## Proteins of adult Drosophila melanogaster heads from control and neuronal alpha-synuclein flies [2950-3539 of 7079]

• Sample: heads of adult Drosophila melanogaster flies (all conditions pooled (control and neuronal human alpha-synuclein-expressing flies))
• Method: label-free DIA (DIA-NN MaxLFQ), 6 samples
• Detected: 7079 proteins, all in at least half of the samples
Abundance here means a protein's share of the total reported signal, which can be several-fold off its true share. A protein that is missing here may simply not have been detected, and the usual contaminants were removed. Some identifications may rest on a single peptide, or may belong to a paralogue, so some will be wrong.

symbol	protein name	abundance (ppm)
CG11935	palmitoyl-protein hydrolase	32
Orct	Organic cation transporter protein	32
Dmel\CG1695	Small G protein signaling modulator 2	32
Cht11	Chitinase 11	32
Uros1	Hydroxymethylbilane hydrolyase [cyclizing]	32
msps	Protein mini spindles	32
kumpel	Kin of rumpel, isoform D	32
msn	Misshapen, isoform A	32
Gp150	Gp150, isoform D	32
CG13851	RT01151p	31
Dmel\CG13950	Galectin	31
Asator	Tau-tubulin kinase homolog Asator	31
mRpL36	Ribosomal protein	31
Dmel\CG14434	Uncharacterized protein, isoform C	31
Dmel\CG6006	IP17430p	31
ATP7	P-type Cu(+) transporter	31
rb	AP-3 complex subunit beta	31
Dmel\CG3909	WD_REPEATS_REGION domain-containing protein	31
CT22143	IP11255p	31
FipoQ	F-box involved in polyQ pathogenesis, isoform A	31
Dmel\CG7739	RE36966p	31
ref(2)P	Protein ref(2)P	31
Lsp1alpha	Larval serum protein 1 alpha chain	31
PMP34	Peroxisomal membrane protein 34, isoform A	31
mIF2	FI21480p1	31
l(1)G0020	RNA cytidine acetyltransferase	31
Gga	Golgi-localized, gamma-adaptin ear containing, ARF binding protein	31
DCTN4-p62	Dynactin 4, p62 subunit	31
Dmel\CG6766	Endoplasmic reticulum lectin 1	31
Lamtor2	Ragulator complex protein LAMTOR2 homolog	31
Dif	Dorsal-related immunity factor Dif	31
Obp99a	General odorant-binding protein 99a	31
Polr2E	RPB5 homolog	31
TpnC41C	Troponin C, isoform 1	31
mRpS9	Mitochondrial ribosomal protein S9	31
Dmel\CG2698	Uncharacterized protein, isoform D	31
Dmel\CG12177	RE18811p	31
Ugt37B1	RE52038p	31
Golgin245	Golgin-245	31
DEF8	Differentially expressed in FDCP 8 homolog	31
Dmel\CG3662	Integral membrane protein 2	31
Dmel\CG6656	GH19849p	31
l(2)37Bb	FAD-dependent oxidoreductase domain-containing protein 1 homolog	31
GH05741	Carboxylic ester hydrolase	31
CG14318	Uncharacterized protein, isoform C	31
BomBc3	Bomanin bicipital 3, isoform A	31
Uaf1	WD repeat-containing protein 48 homolog	31
Ufsp2	Probable Ufm1-specific protease 2	31
mRpL1	Large ribosomal subunit protein uL1m	31
Dmel\CG2091	m7GpppX diphosphatase	31
CG9853	Golgi to ER traffic protein 4 homolog	31
CG17528	Serine/threonine-protein kinase CG17528	31
dMPC2	Mitochondrial pyruvate carrier	31
Elp4	Elongator complex protein 4	31
Bdbt	Protein Bride of doubletime	31
Listericin	FI09243p	31
Dmel\CG4908	BCS1-like protein	31
mRpS30	GH05406p	31
Dmel\CG14883	FI21838p1	31
Slu7	Pre-mRNA-splicing factor Slu7	30
Dmel\CG17292	GH01208p	30
Nup50	Nuclear pore complex protein Nup50	30
mRpL27	Mitochondrial ribosomal protein L27, isoform A	30
Bap111	Brahma associated protein 111kD	30
Arts	Artemis, isoform B	30
Acbp8	LD35087p	30
fry	Protein furry	30
Dmel\CG4658	RE10231p	30
Nmdar2	NMDA receptor 2, isoform C	30
Dmel\CG10194	GH04973p	30
Dmel\CG12499	Nucleolar pre-ribosomal-associated protein 1	30
Elp6	Elongator complex protein 6	30
HSPBAP1	HSPB1 associated protein 1	30
CT39634	Uncharacterized protein, isoform B	30
egg	Histone-lysine N-methyltransferase eggless	30
Pfdn4	Probable prefoldin subunit 4	30
Drsl4	Dro4 protein	30
Ufl1	E3 UFM1-protein ligase 1 homolog	30
Glg1	Golgi complex-localized glycoprotein 1, isoform B	30
Sf3b2	LD45152p	30
Slh	Protein sly1 homolog	30
Fbl6	F-box and leucine-rich repeat protein 6, isoform A	30
car	Vacuolar protein sorting-associated protein 33A	30
Tdh	L-threonine 3-dehydrogenase, mitochondrial	30
DIP2	Disco-interacting protein 2	30
M1BP	LD30467p	30
Dmel\CG16965	MIP16835p1	30
Nhe3	Sodium/hydrogen exchanger	30
CG14308	Uncharacterized protein, isoform D	30
Akt	RAC serine/threonine-protein kinase	30
Irc	GH11385p	30
anon-SAGE:Wang-083	Juvenile hormone binding protein 2, isoform E	30
NHP2	H/ACA ribonucleoprotein complex subunit 2	30
CG1161	Uncharacterized protein CG1161	30
Cyp6a8	Cytochrome P450 6a8	30
DCP1	Decapping protein 1, isoform A	30
Dpit47	DNA polymerase interacting tetratricopeptide repeat-containing, protein of 47 kDa	30
Datp	Bis(5'-nucleosyl)-tetraphosphatase [asymmetrical]	30
Tnpo	Transportin-1	30
fat-spondin	F-spondin	30
l(2)k04810	Lysozyme	30
Dmel\CG11241	Alanine--glyoxylate aminotransferase 2, mitochondrial	30
Dmel\CG9646	FI21220p1	30
raptor	Raptor, isoform B	30
Nup107	Nuclear pore complex protein Nup107	30
CG17014	LD01461p	30
teq	Tequila, isoform G	30
AGO2	Protein argonaute-2	30
Dmel\CG2921	Sugar phosphate phosphatase	30
Dyb	Dystrobrevin, isoform F	29
Hydr1	Alpha/beta hydrolase 1, isoform A	29
Pld	Phospholipase	29
Dmel\CG8067	Arginine-hydroxylase NDUFAF5, mitochondrial	29
ArfGAP3	ADP-ribosylation factor GTPase activating protein 3, isoform H	29
Hil	Hillarin	29
CG5021	Uncharacterized Golgi apparatus membrane protein-like protein CG5021	29
mge	Mitochondrial import receptor subunit TOM22 homolog	29
Sema1b	MIP07328p	29
Dmel\CG5447	Ras modification protein ERF4	29
Jhbp11	IP09938p	29
Cyp9f3	Cytochrome P450 9f3	29
Srp9	Signal recognition particle 9 kDa protein	29
AsnRS-m	Asparagine--tRNA ligase	29
abs	ATP-dependent RNA helicase abstrakt	29
mRRF1	Ribosome-recycling factor, mitochondrial	29
fusl	Fuseless, isoform A	29
Dmel\CG31370	IP10876p	29
cN-IIIB	7-methylguanosine phosphate-specific 5'-nucleotidase	29
Cyp311a1	Probable cytochrome P450 311a1	29
Dmel\CG10418	U6 snRNA-associated Sm-like protein LSm2	29
Dph5	Diphthine methyl ester synthase	29
S6k	Ribosomal protein S6 kinase	29
Sarm	NAD(+) hydrolase sarm1	29
Dmel\CG34228	HDC05827	29
GAA1	Glycosylphosphatidylinositol anchor attachment 1	29
DMAP1	DNA methyltransferase 1-associated protein 1	29
Arfip	Arfaptin	29
g	AP-3 complex subunit delta	29
Dmel\CG5515	FI08802p	29
Arp10	Actin-related protein 10, isoform A	29
wat	Fatty acyl-CoA reductase wat	29
Dmel\CG31810	RE06583p	29
nocte	LP18708p	29
CG15639	Headbutt, isoform E	29
Sec71	LD29171p	29
Kdsr	3-dehydrosphinganine reductase	29
I-2	Inhibitor-2, isoform B	29
GABA-B-R1	IP03705p	29
Dmel\CG18858	Uncharacterized protein, isoform A	29
Dmel\CG14615	RE68036p	29
BcDNA:LP07417	LP07417p	29
Pex14	Peroxin-14	29
Hdc	Histidine decarboxylase	29
SP18	CLIP domain-containing serine protease	29
U2A	Probable U2 small nuclear ribonucleoprotein A'	29
Smg5	LD36341p	29
Ctr1A	Copper transporter	29
Mhcl	Myosin heavy chain-like, isoform B	29
Dmel\CG14715	Peptidylprolyl isomerase	29
Pbgs	Delta-aminolevulinic acid dehydratase	29
Dmel\CG14764	LD39211p	29
Cpes	Ceramide phosphoethanolamine synthase	29
Rip11	Rab11 interacting protein, isoform A	29
yata	N-terminal kinase-like protein	29
mRpS18B	28S ribosomal protein S18-2, mitochondrial	29
hebe	GH10642p	29
Srr	L-serine deaminase	28
Grip84	Gamma-tubulin complex component 2 homolog	28
Snx21	LD12265p	28
dnd	ADP-ribosylation factor-like protein 3	28
mRpS6	Small ribosomal subunit protein bS6m	28
Tailor	Terminal uridylyltransferase Tailor	28
nAChRalpha6	Nicotinic acetylcholine receptor alpha6, isoform E	28
Dmel\CG4645	Protein YIPF	28
Dmel\CG5746	RH13835p	28
shakB	Innexin shaking-B	28
GM130	Golgi matrix protein 130 kD	28
Gmppa	Mannose-1-phosphate guanylyltransferase regulatory subunit alpha	28
gro	Protein groucho	28
Ugt36A1	IP04436p	28
Iqsec	FI21420p1	28
Mob4	MOB kinase activator-like 4	28
mTor	Serine/threonine-protein kinase mTor	28
Cul5	Cullin 5	28
b	Black, isoform A	28
mbt	Serine/threonine-protein kinase PAK mbt	28
Dgkepsilon	Diacylglycerol kinase	28
SelT	Thioredoxin reductase-like selenoprotein T homolog CG3887	28
Nup54	Probable nucleoporin Nup54	28
Dmel\CG5611	IP11341p	28
Dmel\CG18528	RE57978p	28
Dmel\CG13369	Ribokinase	28
Dmel\CG13893	RE68566p	28
CG6136	Copper homeostasis protein cutC homolog	28
TTLL12	LD38689p	28
ATPsynCF6	ATP synthase-coupling factor 6, mitochondrial	28
Rilpl	RILP-like protein homolog	28
Slc25A46a	GH15472p	28
fh	Frataxin homolog, mitochondrial	28
Sgt1	CG9617 protein	28
Tmem63	Mechanosensitive cation channel Tmem63	28
Su(dx)	E3 ubiquitin-protein ligase Su(dx)	28
Dmel\CG10352	Uncharacterized protein	28
sgl	UDP-glucose 6-dehydrogenase	28
MAP1B	Methionine aminopeptidase	28
ebi	F-box-like/WD repeat-containing protein ebi	28
Prp31	Pre-mRNA-processing factor 31	28
grass	Serine protease grass	28
QC	Glutaminyl-peptide cyclotransferase	28
Gbs-76A	Glycogen-binding subunit 76A	28
dom	Helicase domino	28
Sytalpha	MIP05618p	28
Dmel\CG6910	Inositol oxygenase	28
Mi-2	Chromodomain-helicase-DNA-binding protein Mi-2 homolog	28
Dmel\CG1909	GH22690p	28
Wdr82	WD repeat-containing protein 82	28
Trs23	Trafficking protein particle complex subunit	28
Prp39	Pre-mRNA-processing factor 39	28
Dmel\CG5613	Mannosyl-glycoprotein endo-beta-N-acetylglucosaminidase	28
Dmel\CG5913	Protein FAM98B	28
Trm1	tRNA (guanine(26)-N(2))-dimethyltransferase	28
Prp6	PRP6 homolog	28
alrm	Astrocytic leucine-rich repeat molecule	28
Dmel\CG15012	GEO04055p1	28
DmP29	LD24657p	28
SA1	LD34181p	28
mRpL19	Large ribosomal subunit protein bL19m	28
tow	Target of wingless, isoform E	28
BI-1	Bax inhibitor 1	28
Nup93-1	Nuclear pore complex protein Nup93-1	28
Hyls1	Uncharacterized protein	28
Dmel\CG9921	RE16337p	28
Dmel\CG3339	Uncharacterized protein	28
PRAS40	LOBE	28
AAF46535	GH05177p	28
BCL7-like	BCL7-like	27
Cul4	Cullin 4, isoform A	27
spartin	Protein spartin	27
Dmel\CG32461	Uncharacterized protein	27
Drip	Aquaporin	27
Gmppb	Mannose-1-phosphate guanylyltransferase catalytic subunit beta	27
Usp2	Ubiquitin carboxyl-terminal hydrolase Usp2	27
mRpL41	Large ribosomal subunit protein mL41	27
nAChRbeta2	Acetylcholine receptor subunit beta-like 2	27
Bap60	Brahma-associated protein of 60 kDa	27
Dmel\CG15111	2-arachidonoylglycerol hydrolase ABHD12	27
Dmel\CG5131	Mitochondrial inner membrane protease ATP23	27
CG1295	Uncharacterized protein, isoform C	27
Alg-2	Apoptosis-linked gene-2	27
TBPH	TAR DNA-binding protein 43	27
beta-Man	Beta-Mannosidase, isoform A	27
Dmac2	Distal membrane arm assembly component 2	27
cmb	Combover, isoform A	27
BcDNA:GH02340	FI03949p	27
mRpL53	Mitochondrial ribosomal protein L53	27
Agps	Alkylglycerone-phosphate synthase	27
Dmel\CG6013	GH10002p	27
MED27	Mediator of RNA polymerase II transcription subunit 27	27
mon2	Protein MON2 homolog	27
Nf1	Neurofibromin 1, isoform B	27
sip3	E3 ubiquitin-protein ligase HRD1	27
robl	Dynein light chain roadblock	27
CG8810	GEO02273p1	27
CG4928	UNC93-like protein	27
BcDNA:RH31685	FI20128p1	27
mAChR-B	Muscarinic acetylcholine Receptor, B-type, isoform A	27
yellow-h	Dopaminechrome tautomerase	27
Ugt301D1	UDP-glucuronosyltransferase	27
nclb	Periodic tryptophan protein 1 homolog	27
Alg2	Alpha-1,3/1,6-mannosyltransferase ALG2	27
Tango9	LP09696p	27
LSm7	U6 snRNA-associated Sm-like protein LSm7	27
epsilonCOP	Coatomer subunit epsilon	27
Dhx15	ATP-dependent RNA helicase DHX15 homolog	27
Rpp25	FI09323p	27
Mvd	Diphosphomevalonate decarboxylase	27
garz	Gartenzwerg, isoform B	27
mRpS2	Mitochondrial ribosomal protein S2	27
orb2	Translational regulator orb2	27
Dscam3	Down syndrome cell adhesion molecule 3, isoform E	27
twin	Poly(A)-specific ribonuclease	27
mRpL46	39S ribosomal protein L46, mitochondrial	27
anon-WO0118547.80	FI21342p1	27
superdeath	Aminopeptidase	27
Dis3	Dis3, isoform A	27
CG31760	Probable G-protein coupled receptor CG31760	27
prod	Regulatory protein zeste	27
GstT3	Glutathione S transferase T3, isoform B	26
PKD	Serine/threonine-protein kinase	26
CG9393	Metaxin-1 homolog	26
AP-1sigma	AP complex subunit sigma	26
spg	Sponge, isoform E	26
Dmel\CG7084	RH23644p	26
mGluR	Metabotropic glutamate receptor	26
Dmel\CG14830	FI19525p1	26
Cyp309a2	Probable cytochrome P450 309a2	26
Myo31DF	Unconventional myosin ID	26
mnd	LD25378p	26
Top1	DNA topoisomerase 1	26
SRPK	SR protein kinase, isoform E	26
Sema1a	Semaphorin-1A	26
Eato	Engulfment ABC transporter in the ovary, isoform B	26
DIP-kappa	Dpr-interacting protein kappa, isoform A	26
papi	Tudor and KH domain-containing protein homolog	26
PI31	Proteasome inhibitor PI31 subunit	26
HtrA2	Serine protease HTRA2, mitochondrial	26
Rrp40	Exosome complex component RRP40	26
Dmel\CG7791	Peptidase_M3 domain-containing protein	26
CG7990	Post-GPI attachment to proteins factor 2-like	26
Scm	Polycomb protein Scm	26
Su(var)2-10	Suppressor of variegation 2-10, isoform I	26
Sec8	Exocyst complex component 4	26
Dmel\CG5608	Protein VAC14 homolog	26
axo	Axotactin	26
Dmel\CG45089	Uncharacterized protein, isoform A	26
anon-Liu	GM10285p	26
Alg3	Dolichyl-P-Man:Man5GlcNAc2-PP-dolichol alpha-1,3-mannosyltransferase Alg3	26
Rab9	small monomeric GTPase	26
Dmel\CG7737	Uncharacterized protein, isoform B	26
HP1c	Heterochromatin protein 1c	26
bol	Protein boule	26
ort	Histamine-gated chloride channel alpha1 subunit	26
Cyp4g15	Cytochrome P450 4g15	26
Dmel\CG18081	Zinc finger protein 706	26
Dmel\CG6357	Cathepsin propeptide inhibitor domain-containing protein	26
qkr58E-3	QKR58E-3	26
mRpL18	Large ribosomal subunit protein uL18m	26
l(3)76BDm	FI18195p1	26
CG32795	Transmembrane protein 120 homolog	26
Sfmbt	Polycomb protein Sfmbt	26
nAChRbeta1	Acetylcholine receptor subunit beta-like 1	26
Sec5	Exocyst complex component 2	26
kairos	GH13094p	26
Dmel\CG46459	Mitochondrial nucleoid factor 1	26
pippin	RH09188p	26
Dmel\CG8401	Uncharacterized protein	26
Upf1	Regulator of nonsense transcripts 1 homolog	26
Usp10	ubiquitinyl hydrolase 1	26
Atg5	Autophagy protein 5	26
Fit2	Fermitin 2	26
CHKov1	CHK domain ov1	26
mRpL12	GM03767p	26
Lnk	Lnk, isoform D	26
mRpL33	Large ribosomal subunit protein bL33m	26
Tre1	Protein trapped in endoderm-1	26
Dmel\CG14314	AT04491p	26
Coq4	Ubiquinone biosynthesis protein COQ4 homolog, mitochondrial	26
Pak	Serine/threonine-protein kinase Pak	26
Csk	Tyrosine-protein kinase	26
anon-WO0140519.6	Peptidase S1 domain-containing protein	26
dl	Embryonic polarity protein dorsal	26
Dys	Dystrophin, isoforms A/C/F/G/H	26
ric8a	Chaperone Ric-8	26
bocks	LEM domain-containing protein Bocksbeutel	26
mRpL4	Large ribosomal subunit protein uL4m	26
mim	Missing-in-metastasis, isoform F	26
l(3)02640	Hydroxymethylbilane synthase	26
March5	E3 ubiquitin-protein ligase MARCHF5	26
SmF	Small nuclear ribonucleoprotein F	26
mRpL42	Mitochondrial ribosomal protein L42, isoform A	26
hdly	Hadley, isoform B	26
anon-EST:Posey113	LD13611p	26
mtm	Phosphatidylinositol-3,5-bisphosphate 3-phosphatase	26
Dmel\CG8578	LD07988p	26
IscU	Iron-sulfur cluster assembly enzyme IscU	26
Dmel\CG8249	FI02132p	26
Nup75	Nuclear pore complex protein Nup75	26
CG15690	Uncharacterized protein, isoform N	26
Dmel\CG3862	RCC1-like domain-containing protein	26
CG17726	Protein arginine methyltransferase NDUFAF7 homolog, mitochondrial	26
Ccz1	Vacuolar fusion protein CCZ1 homolog	26
UQCR-11	Cytochrome b-c1 complex subunit 6	26
inaF-C	GEO11103p1	26
mRRF2	Ribosome-releasing factor 2, mitochondrial	25
gw	Protein Gawky	25
CG13013	GH04692p	25
Dmel\CG14142	Ubiquitin carboxyl-terminal hydrolase MINDY	25
msi	FI20028p1	25
BcDNA:RH62928	Lysozyme	25
l(2)k14505	Lethal (2) k14505, isoform A	25
Alr	Sulfhydryl oxidase	25
Art1	Arginine methyltransferase 1	25
CG4196	Uncharacterized protein, isoform D	25
Ublcp1	Ubiquitin-like domain-containing CTD phosphatase 1	25
Ddrgk1	DDRGK domain-containing protein 1	25
BcDNA:GH07466	Uncharacterized protein, isoform D	25
Zip102B	Zinc/iron regulated transporter-related protein 102B, isoform E	25
eIF2Bgamma	Eukaryotic translation initiation factor 2B subunit gamma	25
CG33295	FI01864p	25
hoe2	Hoepel2	25
Crag	DENN domain-containing protein Crag	25
Dmel\CG13671	GH24192p	25
Ctps	CTP synthase	25
Dmel\CG31637	LD35051p	25
FoxK	Forkhead box K, isoform N	25
Nup133	Nuclear pore complex protein Nup133	25
Dmel\CG14411	FI17948p1	25
Nmnat	Nicotinamide-nucleotide adenylyltransferase	25
kri	Krishah, isoform B	25
Tsp39D	Tetraspanin	25
Dmel\CG32523	trypsin	25
polybromo	Polybromo	25
Dmel\CG2663	Uncharacterized protein, isoform A	25
cd	Cardinal	25
Rpb7	GH11867p	25
Dmel\CG5381	Uncharacterized protein, isoform A	25
Trabd	RE12073p	25
Syx18	Syntaxin-18	25
Elmod	LD01482p	25
SMC1	Structural maintenance of chromosomes protein	25
5-HT1A	5-hydroxytryptamine receptor 2A	25
cac	Voltage-dependent calcium channel type A subunit alpha-1	25
Ptp69D	Tyrosine-protein phosphatase 69D	25
Patr-1	Protein associated with topo II related-1, isoform A	25
mRpL11	Large ribosomal subunit protein uL11m	25
Usp32	Ubiquitin carboxyl-terminal hydrolase 32	25
BEAF-32	Boundary element associated factor	25
Dmel\CG11586	LD44732p	25
Nedd8	Ubiquitin-like protein NEDD8	25
Efa6	PH and SEC7 domain-containing protein	25
Dmel\CG1824	Mitochondrial potassium channel ATP-binding subunit	25
AdipoR	Adiponectin receptor protein	25
Mon1	Vacuolar fusion protein MON1 homolog	25
Vta1	Vacuolar protein sorting-associated protein VTA1 homolog	25
Dmel\CG7556	GH07340p	25
Cip4	Cdc42-interacting protein 4, isoform B	25
l(3)mbn	Protein lethal(3)malignant blood neoplasm 1	25
Dmel\CG15653	FI16623p1	25
Rtn4ip1	NAD(P)H oxidoreductase RTN4IP1, mitochondrial	25
lolal	Longitudinals lacking protein-like	25
FAM21	WASH complex subunit 2	25
NAAT1	Sodium-dependent nutrient amino acid transporter 1	25
Dmel\CG5853	FI22810p1	25
CG7647	Carboxypeptidase	25
AANATL2	Arylalkylamine N-acetyltransferase-like 2	25
Sgsh	N-sulfoglucosamine sulfohydrolase	25
Agpat1	1-acyl-sn-glycerol-3-phosphate acyltransferase	25
PPP4R2r	Serine/threonine-protein phosphatase 4 regulatory subunit 2	25
fdl	Probable beta-hexosaminidase fdl	25
Dmel\CG8060	BTB domain-containing protein	25
dre4	FACT complex subunit spt16	25
Slob	Slowpoke-binding protein	25
btz	Protein CASC3	25
Map60	LD02709p	25
chas	Chascon, isoform D	25
Dmel\CG33995	GEO13330p1	25
Ate1	Arginyl-tRNA--protein transferase 1	25
CG33331	Phosphatidate cytidylyltransferase, mitochondrial	25
Srrm1	Serine/arginine repetitive matrix protein 1	25
Dmel\CG8485	SNF-related serine/threonine-protein kinase	25
Atet	ABC transporter expressed in trachea, isoform A	25
Nup58	Nuclear pore complex protein Nup58	25
Myo10A	Myosin 10A, isoform D	25
CG17683	Probable cytosolic Fe-S cluster assembly factor CG17683	25
Dmel\CG30392	Uncharacterized protein, isoform A	25
Ric	RIC (Ras which interacts with Calmodulin)	25
Dop1R1	Dopamine receptor 1	25
Fam114A	FI01459p	25
Dmel\CG10898	LD28119p	25
thoc5	THO complex subunit 5	25
Skel	Protein Skeletor, isoforms D/E	24
Vps36	Vacuolar protein-sorting-associated protein 36	24
Dmel\CG14721	Thiamine diphosphokinase	24
Prx4	thioredoxin-dependent peroxiredoxin	24
Cog4	Conserved oligomeric Golgi complex subunit 4	24
Dmel\CG14752	MIP13653p	24
psidin	Phagocyte signaling-impaired protein	24
Kal1	FI03681p	24
Bx42	Puff-specific protein Bx42	24
EG:BACH48C10.5	Uncharacterized protein, isoform F	24
Dmel\CG5404	GH25012p	24
Dmel\CG7300	Uncharacterized protein, isoform B	24
Nep1	Neprilysin-1	24
Mob3	MOB kinase activator-like 3	24
vap	GH13542p	24
jp	GH28348p	24
Gasp	Gasp, isoform A	24
bez	GH19047p	24
Ntan1	N-terminal amidohydrolase 1, isoform C	24
rig	Gem-associated protein 5	24
NUCB1	Nucleobindin 1	24
Q9VA71	FI19924p1	24
Loxl2	Lysyl oxidase-like 2	24
Ent2	Equilibrative nucleoside transporter 2, isoform A	24
Polr2G	DNA-directed RNA polymerase II subunit RPB7	24
Dmel\CG15544	LP06141p	24
BEST:LD19244	Uncharacterized protein, isoform B	24
Cpr57A	Cuticular protein 57A, isoform A	24
Dmel\CG5323	GEO08987p1	24
vsg	Visgun, isoform E	24
Twdlbeta	Tweedlebeta	24
Pi4KIIalpha	Phosphatidylinositol 4-kinase type 2	24
Mtr3	FI01414p	24
Lrp4	LDL receptor related protein 4, isoform B	24
Tsp42Ei	Tetraspanin	24
gh06087	Uncharacterized protein, isoform A	24
Dmel\CG34291	Seminal fluid protein	24
Rab21	Ras-related protein Rab-21	24
PTPMT1	Phosphatidylglycerophosphatase and protein-tyrosine phosphatase 1	24
p18	Late endosomal/lysosomal adaptor and MAPK and MTOR activator 1	24
CG15014	THUMP domain-containing protein 1 homolog	24
fu	Serine/threonine-protein kinase fused	24
imd	Protein immune deficiency	24
Ero1L	Ero1-like protein	24
Sin3A	Sin3A, isoform G	24
CT15971	Uncharacterized protein, isoform D	24
RtcB	RNA-splicing ligase RtcB homolog	24
beat-VII	Beaten path VII	24
Nos	Nitric oxide synthase	24
Tsp42El	Tetraspanin	24
LPCAT	Lysophosphatidylcholine acyltransferase	24
pds5	Precocious dissociation of sisters 5, isoform A	24
Dmel\CG31769	RH26533p	24
Dmel\CG2201	RE24176p	24
Polr1C	DNA-directed RNA polymerases I and III subunit RPAC1	24
Chd1	Chromodomain-helicase-DNA-binding protein 1	24
Larp4B	La-related protein Larp4B	24
Targ2	GH17661p	24
Idgf1	Chitinase-like protein Idgf1	24
RhoGAP1A	Rho GTPase activating protein at 1A, isoform E	24
Dmel\CG8372	LP11186p	24
l(1)10Bb	Protein BUD31 homolog	24
sas	Putative epidermal cell surface receptor	24
BcDNA:SD10385	Solute carrier family 66 member 2	24
Dmel\CG33116	FI05338p	24
BEST:CK00246	Transmembrane protein 35A	23
BcDNA:GH01560	Uncharacterized protein	23
Idi	Isopentenyl-diphosphate Delta-isomerase	23
Dmel\CG10916	LD46221p	23
mRpL14	60S ribosomal protein L23	23
Rab3GAP1	Rab3 GTPase-activating protein catalytic subunit	23
Smyd4-4	Protein-lysine N-methyltransferase SMYD4	23
Cg17746	protein-serine/threonine phosphatase	23
MFS3	Major facilitator superfamily transporter 3	23
Dmel\CG1622	Pre-mRNA-splicing factor 38	23
ssx	EG:132E8.1 protein	23
BcDNA:GM08588	RH23915p	23
lva	Protein lava lamp	23
CG11955	Aminopeptidase	23
rdo	Reduced ocelli, isoform B	23
plx	FI17814p1	23
Nsun2	tRNA (cytosine(34)-C(5))-methyltransferase	23
Sec15	Exocyst complex component 6	23
Nep3	Neprilysin-3	23
BEST:HL05962	RE35124p	23
rg	Neurobeachin	23
Gyf	GIGYF family protein Gyf	23
SLC5A11	GH19970p	23
Nmdar1	Glutamate [NMDA] receptor subunit 1	23
Dmel\CG4884	MIP05919p	23
IKKepsilon	FI05319p	23
Vrp1	Verprolin 1, isoform G	23
mip120	Protein lin-54 homolog	23
Cad74A	Cadherin 74A, isoform A	23
Dmel\CG12567	LD01937p	23
Prp3	Precursor RNA processing 3, isoform A	23
AC	GH08173p	23
Surf1	SURF1-like protein	23
CG4968	Ubiquitin thioesterase otubain-like	23
Dmel\CG10333	RNA helicase	23
cert	Ceramide transfer protein	23
Ctr9	Ctr9, isoform A	23
Dhc93AB	Dynein heavy chain at 93AB, isoform C	23
Sec6	Exocyst complex component 3	23
Dmel\CG31205	FI17609p1	23
Dmel\CG46320	Uncharacterized protein, isoform A	23
Spn28Dc	Serine protease inhibitor 28Dc	23
Rat1	5'-3' exoribonuclease 2 homolog	23
Rme-8	Receptor mediated endocytosis 8, isoform A	23
Dmel\CG16772	FI17342p1	23
38B.13	FI02810p	23
Alk	Anaplastic lymphoma kinase, isoform A	23
spd-2	BcDNA.LD24702	23
Slbp	Histone RNA hairpin-binding protein	23
Snap29	LD03592p	23
Gld	Glucose dehydrogenase [FAD, quinone]	23
Arpc5	Actin-related protein 2/3 complex subunit 5	23
Alp12	Alkaline phosphatase	23
gammaTub23C	Tubulin gamma-1 chain	23
anon2A5	RE28913p	23
slo	Calcium-activated potassium channel slowpoke	23
Egfr	Epidermal growth factor receptor	23
eIF2Bbeta	EG:100G10.3 protein	23
CG7090	FI06485p	23
NaCP60E	Sodium channel protein 60E	23
Zif	LD25151p	23
Dmel\CG9706	Uncharacterized protein, isoform C	23
mxt	Eukaryotic translation initiation factor 4E-binding protein Mextli	23
Atg9	Autophagy-related protein 9	23
Gnpnat	Probable glucosamine 6-phosphate N-acetyltransferase	23